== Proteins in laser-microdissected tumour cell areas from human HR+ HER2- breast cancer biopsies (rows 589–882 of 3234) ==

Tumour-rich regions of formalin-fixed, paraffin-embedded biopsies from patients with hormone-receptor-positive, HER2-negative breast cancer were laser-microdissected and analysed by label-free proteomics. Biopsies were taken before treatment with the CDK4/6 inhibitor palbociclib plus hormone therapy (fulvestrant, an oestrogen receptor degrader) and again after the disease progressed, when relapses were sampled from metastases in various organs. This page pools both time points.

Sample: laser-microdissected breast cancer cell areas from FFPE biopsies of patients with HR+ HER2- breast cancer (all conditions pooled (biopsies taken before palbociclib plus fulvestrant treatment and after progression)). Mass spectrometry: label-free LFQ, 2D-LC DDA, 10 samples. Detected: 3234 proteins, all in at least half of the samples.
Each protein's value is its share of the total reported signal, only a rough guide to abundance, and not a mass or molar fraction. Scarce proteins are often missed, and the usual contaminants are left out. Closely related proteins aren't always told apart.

Gene	Description	Amount (ppm)
SARS1	Serine--tRNA ligase, cytoplasmic	220
S100A10	Protein S100-A10	220
FTH1	Ferritin heavy chain	220
COX5A	Cytochrome c oxidase subunit 5A, mitochondrial	220
PFKL	ATP-dependent 6-phosphofructokinase, liver type	220
PPP2CA/PPP2CB	Serine/threonine-protein phosphatase 2A catalytic subunit alpha isoform	220
PHGDH	D-3-phosphoglycerate dehydrogenase	220
FHOD1	FH1/FH2 domain-containing protein 1	220
CAPZA2	F-actin-capping protein subunit alpha-2	220
LAMB1	Laminin subunit beta-1	220
TYMP	Thymidine phosphorylase	220
HNRNPH2	Heterogeneous nuclear ribonucleoprotein H2	220
ESYT1	Extended synaptotagmin-1	220
NUCB1	Nucleobindin-1	220
HNRNPDL	Heterogeneous nuclear ribonucleoprotein D-like	210
RPS15	Small ribosomal subunit protein uS19	210
TNPO1	Transportin-1	210
RPS15A	Small ribosomal subunit protein uS8	210
ERGIC1	Endoplasmic reticulum-Golgi intermediate compartment protein 1	210
SF3B2	Splicing factor 3B subunit 2	210
RAB6A	Ras-related protein Rab-6A	210
TARS1	Threonine--tRNA ligase 1, cytoplasmic	210
TRAPPC9	Trafficking protein particle complex subunit 9	210
IGKC	Immunoglobulin kappa constant	210
PSMA6	Proteasome subunit alpha type-6	210
ERP44	Endoplasmic reticulum resident protein 44	210
HMGB2	High mobility group protein B2	210
TOMM70	Mitochondrial import receptor subunit TOM70	210
SERBP1	SERPINE1 mRNA-binding protein 1	210
ALDH6A1	Methylmalonate-semialdehyde/malonate-semialdehyde dehydrogenase [acylating], mitochondrial	210
CPSF6	Cleavage and polyadenylation specificity factor subunit 6	210
SRI	Sorcin	210
PYGB	Glycogen phosphorylase, brain form	210
TPR	Nucleoprotein TPR	210
OTUB1	Ubiquitin thioesterase OTUB1	210
ACACA	Acetyl-CoA carboxylase 1	200
RCN1	Reticulocalbin-1	200
RPS27	Small ribosomal subunit protein eS27	200
CORO1B	Coronin-1B	200
NME2/NME2P1	Nucleoside diphosphate kinase B	200
APRT	Adenine phosphoribosyltransferase	200
PTGES3	Prostaglandin E synthase 3	200
SRSF2/SRSF8	Serine/arginine-rich splicing factor 2	200
OAT	Ornithine aminotransferase, mitochondrial	200
LONP1	Lon protease homolog, mitochondrial	200
RBBP4	Histone-binding protein RBBP4	200
NOP58	Nucleolar protein 58	200
COX5B	Cytochrome c oxidase subunit 5B, mitochondrial	200
U2AF2	Splicing factor U2AF 65 kDa subunit	200
COL5A1	Collagen alpha-1(V) chain	200
CCAR2	Cell cycle and apoptosis regulator protein 2	200
HNRNPAB	Heterogeneous nuclear ribonucleoprotein A/B	200
NID1	Nidogen-1	200
AGRN	Agrin	200
ERP29	Endoplasmic reticulum resident protein 29	200
SOD2	Superoxide dismutase [Mn], mitochondrial	200
GOLM1	Golgi membrane protein 1	200
GSTM3	Glutathione S-transferase Mu 3	190
PAICS	Bifunctional phosphoribosylaminoimidazole carboxylase/phosphoribosylaminoimidazole succinocarboxamide synthetase	190
KARS1	Lysine--tRNA ligase	190
PPA1	Inorganic pyrophosphatase	190
HSPH1	Heat shock protein 105 kDa	190
CAPN2	Calpain-2 catalytic subunit	190
RPL38	Large ribosomal subunit protein eL38	190
MARS1	Methionine--tRNA ligase, cytoplasmic	190
PSMD1	26S proteasome non-ATPase regulatory subunit 1	190
SAMHD1	Deoxynucleoside triphosphate triphosphohydrolase SAMHD1	190
UQCRH	Cytochrome b-c1 complex subunit 6, mitochondrial	190
AP1B1	AP-1 complex subunit beta-1	190
IQGAP2	Ras GTPase-activating-like protein IQGAP2	190
AHSA1	Activator of 90 kDa heat shock protein ATPase homolog 1	190
SLC25A13	Electrogenic aspartate/glutamate antiporter SLC25A13, mitochondrial	190
SEC24C	Protein transport protein Sec24C	190
RAB1B/RAB1C	Ras-related protein Rab-1B	190
PSMC3	26S proteasome regulatory subunit 6A	190
CAST	Calpastatin	190
PSMC1	26S proteasome regulatory subunit 4	190
PSPC1	Paraspeckle component 1	190
COL18A1	Collagen alpha-1(XVIII) chain	190
AZGP1	Zinc-alpha-2-glycoprotein	180
SNRPE	Small nuclear ribonucleoprotein E	180
GFPT1	Glutamine--fructose-6-phosphate aminotransferase [isomerizing] 1	180
PRKAR2A	cAMP-dependent protein kinase type II-alpha regulatory subunit	180
SNRPD2	Small nuclear ribonucleoprotein Sm D2	180
TOP2B	DNA topoisomerase 2-beta	180
DNM1L	Dynamin-1-like protein	180
SRRM2	Serine/arginine repetitive matrix protein 2	180
CAVIN1	Caveolae-associated protein 1	180
EIF3C/EIF3CL	Eukaryotic translation initiation factor 3 subunit C	180
OGDH	2-oxoglutarate dehydrogenase complex component E1	180
DNM2	Dynamin-2	180
MYO1C	Unconventional myosin-Ic	180
GTF2I	General transcription factor II-I	180
NAMPT	Nicotinamide phosphoribosyltransferase	180
IMPDH2	Inosine-5'-monophosphate dehydrogenase 2	180
CYCS	Cytochrome c	180
S100A8	Protein S100-A8	180
SSRP1	FACT complex subunit SSRP1	180
IDH3A	Isocitrate dehydrogenase [NAD] subunit alpha, mitochondrial	180
AKR7A3	Aldo-keto reductase family 7 member A3	180
PSMD5	26S proteasome non-ATPase regulatory subunit 5	180
TMED7	Transmembrane emp24 domain-containing protein 7	180
LAMP2	Lysosome-associated membrane glycoprotein 2	180
EIF2S2	Eukaryotic translation initiation factor 2 subunit 2	180
GNB2	Guanine nucleotide-binding protein G(I)/G(S)/G(T) subunit beta-2	180
PCK2	Phosphoenolpyruvate carboxykinase [GTP], mitochondrial	180
ATP6V1A	V-type proton ATPase catalytic subunit A	180
HINT1	Adenosine 5'-monophosphoramidase HINT1	170
AARS1	Alanine--tRNA ligase, cytoplasmic	170
SPR	Sepiapterin reductase	170
DSTN	Destrin	170
IPO5	Importin-5	170
UPF1	Regulator of nonsense transcripts 1	170
COMT	Catechol O-methyltransferase	170
MFAP2	Microfibrillar-associated protein 2	170
NDUFV2	NADH dehydrogenase [ubiquinone] flavoprotein 2, mitochondrial	170
ITGB1	Integrin beta-1	170
GPX1	Glutathione peroxidase 1	170
SLC3A2	Amino acid transporter heavy chain SLC3A2	170
PDCD4	Programmed cell death protein 4	170
CRIP2	Cysteine-rich protein 2	170
RPL32	Large ribosomal subunit protein eL32	170
DPT	Dermatopontin	170
RAP1B/RAP1BL	Ras-related protein Rap-1b	170
PSMB3	Proteasome subunit beta type-3	170
PGRMC2	Membrane-associated progesterone receptor component 2	170
DCTN2	Dynactin subunit 2	170
DCTN1	Dynactin subunit 1	170
SEPTIN11	Septin-11	170
EIF4A2	Eukaryotic initiation factor 4A-II	170
RAD21	Double-strand-break repair protein rad21 homolog	170
STT3A	Dolichyl-diphosphooligosaccharide--protein glycosyltransferase subunit STT3A	170
SMC1A	Structural maintenance of chromosomes protein 1A	170
APOH	Beta-2-glycoprotein 1	170
RPL18A	Large ribosomal subunit protein eL20	160
DBI	Acyl-CoA-binding protein	160
SNX1	Sorting nexin-1	160
SF3A1	Splicing factor 3A subunit 1	160
SSR1	Translocon-associated protein subunit alpha	160
ALDH7A1	Alpha-aminoadipic semialdehyde dehydrogenase	160
APOD	Apolipoprotein D	160
VAPB	Vesicle-associated membrane protein-associated protein B/C	160
API5	Apoptosis inhibitor 5	160
JPT2	Jupiter microtubule associated homolog 2	160
NDRG1	Protein NDRG1	160
PRPF19	Pre-mRNA-processing factor 19	160
TKFC	Triokinase/FMN cyclase	160
SUPT16H	FACT complex subunit SPT16	160
GLG1	Golgi apparatus protein 1	160
ARL6IP5	PRA1 family protein 3	160
PSMA2	Proteasome subunit alpha type-2	160
CDC37	Hsp90 co-chaperone Cdc37	160
PSMA3	Proteasome subunit alpha type-3	160
LETM1	Mitochondrial proton/calcium exchanger protein	160
CIRBP	Cold-inducible RNA-binding protein	160
RANBP1	Ran-specific GTPase-activating protein	160
SARNP	SAP domain-containing ribonucleoprotein	160
EHD2	EH domain-containing protein 2	160
FXR1	RNA-binding protein FXR1	160
GSTO1	Glutathione S-transferase omega-1	160
ARL8B	ADP-ribosylation factor-like protein 8B	150
SH3BGRL	Adapter SH3BGRL	150
TNKS1BP1	182 kDa tankyrase-1-binding protein	150
PSMC5	26S proteasome regulatory subunit 8	150
MAT2A	S-adenosylmethionine synthase isoform type-2	150
NIBAN2	Protein Niban 2	150
PGM1	Phosphoglucomutase-1	150
PLS3	Plastin-3	150
CPNE1	Copine-1	150
NOP56	Nucleolar protein 56	150
ATP5PD	ATP synthase peripheral stalk subunit d, mitochondrial	150
GC	Vitamin D-binding protein	150
AKR7A2	Aflatoxin B1 aldehyde reductase member 2	150
PAFAH1B3	Platelet-activating factor acetylhydrolase IB subunit alpha1	150
SSR4	Translocon-associated protein subunit delta	150
FARSB	Phenylalanine--tRNA ligase beta subunit	150
PSMD4	26S proteasome non-ATPase regulatory subunit 4	150
SLC25A24	Mitochondrial adenyl nucleotide antiporter SLC25A24	150
SAFB	Scaffold attachment factor B1	150
CFH	Complement factor H	150
ETF1	Eukaryotic peptide chain release factor subunit 1	150
COX6C	Cytochrome c oxidase subunit 6C	150
GRHPR	Glyoxylate reductase/hydroxypyruvate reductase	150
ISOC1	Isochorismatase domain-containing protein 1	150
CMPK1	UMP-CMP kinase	150
NUDT21	Cleavage and polyadenylation specificity factor subunit 5	150
RPS21	Small ribosomal subunit protein eS21	150
TOR1AIP1	Torsin-1A-interacting protein 1	150
EFHD1	EF-hand domain-containing protein D1	150
WARS1	Tryptophan--tRNA ligase, cytoplasmic	150
NSUN2	RNA cytosine C(5)-methyltransferase NSUN2	150
ANKRD18A/ANKRD18B	Ankyrin repeat domain-containing protein 18A	150
EIF3L	Eukaryotic translation initiation factor 3 subunit L	150
SNRPN/SNRPB	Small nuclear ribonucleoprotein-associated protein N	150
PCYOX1	Prenylcysteine oxidase 1	150
SCARB2	Lysosome membrane protein 2	150
ATP5MF	ATP synthase F(0) complex subunit f, mitochondrial	140
PSMD3	26S proteasome non-ATPase regulatory subunit 3	140
ABHD14B	Putative protein-lysine deacylase ABHD14B	140
EPS8L2	Epidermal growth factor receptor kinase substrate 8-like protein 2	140
NDUFS3	NADH dehydrogenase [ubiquinone] iron-sulfur protein 3, mitochondrial	140
SRSF7	Serine/arginine-rich splicing factor 7	140
DNAJB1	DnaJ homolog subfamily B member 1	140
ECI1	Enoyl-CoA delta isomerase 1, mitochondrial	140
BCAP31	B-cell receptor-associated protein 31	140
PLG	Plasminogen	140
TOP1	DNA topoisomerase 1	140
DDX6	Probable ATP-dependent RNA helicase DDX6	140
BLVRA	Biliverdin reductase A	140
OFD1	Centriole and centriolar satellite protein OFD1	140
SNU13	NHP2-like protein 1	140
FEN1	Flap endonuclease 1	140
SERPINB6	Serpin B6	140
MAPK3	Mitogen-activated protein kinase 3	140
RAB10	Ras-related protein Rab-10	140
TARDBP	TAR DNA-binding protein 43	140
MAPRE1	Microtubule-associated protein RP/EB family member 1	140
CHD4	Chromodomain-helicase-DNA-binding protein 4	140
PSMA4	Proteasome subunit alpha type-4	140
ARL1	ADP-ribosylation factor-like protein 1	140
RBM3	RNA-binding protein 3	140
CP	Ceruloplasmin	140
FBP1	Fructose-1,6-bisphosphatase 1	130
SMC3	Structural maintenance of chromosomes protein 3	130
SRRT	Serrate RNA effector molecule homolog	130
CHCHD3	MICOS complex subunit MIC19	130
TRIM25	E3 ubiquitin/ISG15 ligase TRIM25	130
SAR1B	Small COPII coat GTPase SAR1B	130
PALLD	Palladin	130
PPA2	Inorganic pyrophosphatase 2, mitochondrial	130
DEK	Protein DEK	130
TBCA	Tubulin-specific chaperone A	130
ATP5F1D	ATP synthase F(1) complex subunit delta, mitochondrial	130
MAPK1	Mitogen-activated protein kinase 1	130
DHX30	ATP-dependent RNA helicase DHX30	130
UBE2L3	Ubiquitin-conjugating enzyme E2 L3	130
NID2	Nidogen-2	130
UGGT1	UDP-glucose:glycoprotein glucosyltransferase 1	130
MARCKS	Myristoylated alanine-rich C-kinase substrate	130
PDLIM1	PDZ and LIM domain protein 1	130
NES	Nestin	130
CSNK2A1/CSNK2A3	Casein kinase II subunit alpha	130
THY1	Thy-1 membrane glycoprotein	130
COL5A2	Collagen alpha-2(V) chain	130
CD44	CD44 antigen	130
SNRPA1	U2 small nuclear ribonucleoprotein A'	130
GNAS	Guanine nucleotide-binding protein G(s) subunit alpha isoforms XLas	130
EHD4	EH domain-containing protein 4	130
FAU	Ubiquitin-like FUBI-ribosomal protein eS30 fusion protein	130
DKC1	H/ACA ribonucleoprotein complex subunit DKC1	130
DPP7	Dipeptidyl peptidase 2	130
RSL1D1	Ribosomal L1 domain-containing protein 1	130
SERPINC1	Antithrombin-III	130
POR	NADPH--cytochrome P450 reductase	130
FKBP3	Peptidyl-prolyl cis-trans isomerase FKBP3	130
TTR	Transthyretin	130
RANGAP1	Ran GTPase-activating protein 1	130
MIA3	Transport and Golgi organization protein 1 homolog	130
ARPC1B	Actin-related protein 2/3 complex subunit 1B	130
NDUFV1	NADH dehydrogenase [ubiquinone] flavoprotein 1, mitochondrial	130
TFG	Protein TFG	130
ACAA2	3-ketoacyl-CoA thiolase, mitochondrial	130
RPL29	Large ribosomal subunit protein eL29	130
CYFIP1	Cytoplasmic FMR1-interacting protein 1	130
CTNNB1	Catenin beta-1	120
PDHA1	Pyruvate dehydrogenase E1 component subunit alpha, somatic form, mitochondrial	120
BTF3	Transcription factor BTF3	120
HUWE1	E3 ubiquitin-protein ligase HUWE1	120
TUBB6	Tubulin beta-6 chain	120
MLEC	Malectin	120
RPL19	Large ribosomal subunit protein eL19	120
TM9SF2	Transmembrane 9 superfamily member 2	120
STAT3	Signal transducer and activator of transcription 3	120
SRP14	Signal recognition particle 14 kDa protein	120
DIABLO	Diablo IAP-binding mitochondrial protein	120
SERPINB1	Leukocyte elastase inhibitor	120
DNPEP	Aspartyl aminopeptidase	120
TUBB2A	Tubulin beta-2A chain	120
PCNA	Proliferating cell nuclear antigen	120
PFKP	ATP-dependent 6-phosphofructokinase, platelet type	120
SEC23B	Protein transport protein Sec23B	120
EIF3E	Eukaryotic translation initiation factor 3 subunit E	120
SRSF9	Serine/arginine-rich splicing factor 9	120
DBNL	Drebrin-like protein	120
EIF4B	Eukaryotic translation initiation factor 4B	120
ORM1	Alpha-1-acid glycoprotein 1	120
PPP1R7	Protein phosphatase 1 regulatory subunit 7	120
APEH	Acylamino-acid-releasing enzyme	120
ASPH	Aspartyl/asparaginyl beta-hydroxylase	120
HMGB3	High mobility group protein B3	120
AIDA	Axin interactor, dorsalization-associated protein	120
ARHGDIB	Rho GDP-dissociation inhibitor 2	120
ADH1B	All-trans-retinol dehydrogenase [NAD(+)] ADH1B	120
CDH1	Cadherin-1	120